**Annexin (anxa13l), Danio rerio**

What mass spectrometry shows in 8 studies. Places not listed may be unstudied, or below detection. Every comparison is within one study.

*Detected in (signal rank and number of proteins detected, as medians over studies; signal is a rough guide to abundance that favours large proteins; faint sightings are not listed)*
eye; #270 of 1700 (2 studies, 160 to 380)
tectum and habenula; #430 of 720 (1 study)
larva; #1900 of 6000 (1 study)
atrium; #2100 of 5300 (1 study)
ventricle; #2800 of 5000 (1 study)
embryo; #3700 of 7700 (1 study)
larval trunk; #3900 of 5700 (1 study)

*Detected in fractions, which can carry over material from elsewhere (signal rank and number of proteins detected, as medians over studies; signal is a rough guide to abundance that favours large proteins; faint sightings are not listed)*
lens, cortex; #61 of 1600 (1 study)
lens, nucleus; #81 of 1500 (1 study)